## Fbxo28 F-box only protein 28, Mus musculus [Q8BIG4]

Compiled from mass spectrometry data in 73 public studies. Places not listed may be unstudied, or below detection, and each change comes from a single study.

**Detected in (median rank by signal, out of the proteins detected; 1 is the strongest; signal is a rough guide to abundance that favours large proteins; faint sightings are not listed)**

* Th17 cells — #2000 of 6000 (1 study)
* MII oocytes — #1700 of 4200 (2 studies, 1500 to 2000)
* J774A.1 cells — #2700 of 5900 (1 study)
* activated CD4+ T cells — #2600 of 4600 (2 studies, 2300 to 2800)
* spermatogonia — #3000 of 5900 (2 studies, 2500 to 3500)
* hepatoma cells — #3800 of 8600 (1 study)
* bone marrow inflammatory monocytes — #3500 of 6700 (1 study)
* NIH-3T3 cells — #3600 of 6800 (3 studies, 2400 to 4000)
* CD4+ T cells — #3700 of 7200 (4 studies, 3100 to 5400)
* ML-1 cells — #3700 of 7100 (1 study)
* neural progenitor cells — #3500 of 6300 (1 study)
* embryonic stem cells — #3400 of 5700 (6 studies, 2300 to 4100)
* Neuro-2a cells — #4000 of 7200 (2 studies, 3900 to 4100)
* spermatocytes — #4000 of 7000 (1 study)
* spinal cord stem cell cultures — #4200 of 7700 (1 study)
* microglia — #4200 of 7000 (3 studies, 4000 to 4700)
* C2C12 cells — #4300 of 7200 (1 study)
* embryonic fibroblasts — #4300 of 7300 (4 studies, 3400 to 5800)
* astrocytes — #4200 of 6800 (2 studies, 4200 to 4300)
* lymph node T cells — #4300 of 7000 (1 study)
* RAW264.7 cells — #4100 of 6200 (1 study)
* posterior presomitic mesoderm — #4600 of 7800 (1 study)
* Th2 cells — #4500 of 7200 (2 studies, 4100 to 4800)
* immortalized bone marrow-derived macrophages — #4300 of 6300 (1 study)
* CD8+ T cells — #4600 of 7100 (7 studies, 3600 to 5300)
* B16-F10 cells — #4800 of 7400 (1 study)
* round spermatids — #4700 of 7000 (1 study)
* anterior presomitic mesoderm — #5000 of 7800 (1 study)
* muscle stem cells — #4700 of 6900 (1 study)
* bone marrow-derived macrophages — #5200 of 7800 (1 study)
* spinal cord macrophages — #5400 of 8400 (1 study)
* embryo head — #5100 of 7400 (1 study)
* testis — #6000 of 9600 (2 studies, 4900 to 7100)
* blood progenitor cells — #5600 of 8300 (1 study)
* glomeruli — #6800 of 9700 (1 study)

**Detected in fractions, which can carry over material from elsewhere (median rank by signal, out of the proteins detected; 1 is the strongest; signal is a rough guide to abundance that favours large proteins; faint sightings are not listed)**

* C2C12 cells, nucleus — #880 of 5800 (1 study)
* embryonic stem cells, nucleus — #2000 of 6700 (1 study)
* embryonic stem cells, chromatin — #2200 of 7900 (1 study)

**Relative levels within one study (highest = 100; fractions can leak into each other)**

* MII oocytes 100, blastocyst 21, late 1-cell embryo 8, 8-cell embryo 4
* fractions of neural stem cells: nucleus 100, whole 29, cytosol 17

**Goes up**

* LPS + IL-4 stimulation vs naive [primary B cells from mouse lymph nodes, activated in culture]: 2.5x (n=3)
* activated vs naive [primary B cells from mouse lymph nodes]: 2.5x (n=3)
* anti-IgM + IL-4 (40 h) vs naive [B cells purified from lymph nodes of adult C57BL/6 mice]: 1.5x (n=3)
* CD3/CD28 activation for 24 h vs non-stimulated, empty vector [primary CD4+ T cells from mice transduced with an empty vector]: 1.5x (n=4)
* CYLD-deficient vs wild-type, day 4 of reprogramming [mouse embryonic fibroblasts and early iPSC colonies during reprogramming with Yamanaka factors]: 1.6x (n=3)
* MG132 (9 h) vs untreated (9 h) [cultured early preimplantation embryos of mice]: 5.5x (n=2)
* APP NL-G-F knock-in vs wild type, 12 months old [CD11b-positive microglia isolated from cerebrum of mice]: 2.6x (n=3)
* CpG vs mock [MutuDC dendritic cell line from mouse]: 3.4x (n=3)

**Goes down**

* TLR9 ligand added vs none, in wild-type B cells stimulated with anti-IgM and anti-CD40 [splenic CD23+ B cells from mice, purified and stimulated in vitro]: 1.4x (n=4)
* TLR9 ligand added vs none, in Rock1 knockout B cells stimulated with anti-IgM and anti-CD40 [splenic CD23+ B cells from mice, purified and stimulated in vitro]: 1.4x (n=4)
* cycloheximide vs none, during 4.5 h anti-CD3 restimulation, Usp30 knockout [in vitro activated cytotoxic T lymphocytes from mouse, maintained in IL-2]: 2x (n=4)
* day 3 vs day 0 of reprogramming, wild-type [mouse embryonic fibroblasts and early iPSC colonies during reprogramming with Yamanaka factors]: 1.7x (n=3)
* untreated culture for 12 h vs 0 h [cultured early preimplantation embryos of mice]: 4.8x (n=2)
* Ctu1 knockout vs control, both with 50 nM rapamycin [mouse EPP2 pancreatic cancer cells with doxycycline-induced Cas9]: 1.5x (n=5)
* Elp3 knockout vs control, both with 50 nM rapamycin [mouse EPP2 pancreatic cancer cells with doxycycline-induced Cas9]: 1.5x (n=5)
* 96 h vs 0 h [mouse embryonic stem cell-derived gastruloids]: 1.5x (n=3)
* 120 h vs 0 h [mouse embryonic stem cell-derived gastruloids]: 1.9x (n=3)
* medium from Atg7 knockout adipocytes vs medium from wild type adipocytes, both on high-fat diet [medium conditioned for 24 h by gonadal white adipose tissue adipocytes from high-fat-diet-fed mice]: 2.1x (n=4)
* late 1-cell embryo vs MII oocyte [mouse oocytes and preimplantation embryos]: 8.7x (n=3)
* Neisseria OMVs (50 µg/mL, 24 h) vs PBS [mouse macrophages in culture]: 2.9x (n=3)
* LPS (100 ng/ml, 24 h) vs untrained [macrophages differentiated in culture from mouse Hoxb8 progenitors with M-CSF]: 1.9x (n=4)
* IL-4 and IL-33 vs untreated [cultured primary mouse mast cells]: 1.5x (n=4)
* IgE, IL-4 and IL-33 vs untreated [cultured primary mouse mast cells]: 2.4x (n=4)

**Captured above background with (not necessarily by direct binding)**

* ID4 pull-down vs IgG control [anti-ID4 pull-downs from mouse Comma-Dβ mammary epithelial cells vs anti-IgG pull-downs from mouse Comma-Dβ mammary epithelial cells]: 4.7x (n=6)
* flow-sorted mitotic chromosomes vs mitotic lysate pellet [mitotic lysate pellet of metaphase-arrested mouse E14Tg2a embryonic stem cells]: 4.4x (n=3)
* PROX1 pull-down vs control IgG [anti-PROX1 and control IgG chromatin pull-downs from crosslinked nuclear extracts of liver of adult C57BL/6N mice]: 2.7x (n=4)

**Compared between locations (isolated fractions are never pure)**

* nucleus vs whole cell input [mouse neural stem cells]: 3.5x higher (n=4)
* nucleus vs cytosol [mouse neural stem cells]: 5.8x higher (n=4)

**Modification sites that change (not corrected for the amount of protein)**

* S344 phosphorylation (Q8BIG4): JAK2 V617F vs wild-type JAK2, both untreated [mouse Ba/F3 pro-B cells expressing JAK2]: quantified only in WT untreated (n=4)
* S344 phosphorylation (Q8BIG4): day 3 vs day 1 after plating, Erk1 R84H [mouse NIH3T3 cell clones stably expressing human Erk1]: 1.8x lower (n=3)